## Triticum aestivum LOC123187066 (Outer envelope pore protein 16 chloroplastic) [A0A3B5XU15]

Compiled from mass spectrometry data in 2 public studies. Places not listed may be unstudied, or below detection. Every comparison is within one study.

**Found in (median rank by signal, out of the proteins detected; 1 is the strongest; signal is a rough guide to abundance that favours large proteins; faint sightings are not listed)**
- wheat flour	rank 320 of 1900 (1 study)
- sourdough (microbial community with Triticum aestivum)	rank 370 of 2500 (1 study)
- yeast bread (Triticum aestivum with Saccharomyces cerevisiae)	rank 360 of 1400 (1 study)
- sourdough bread (microbial community with Triticum aestivum)	rank 480 of 1800 (1 study)
- leaf	rank 1500 of 4100 (1 study)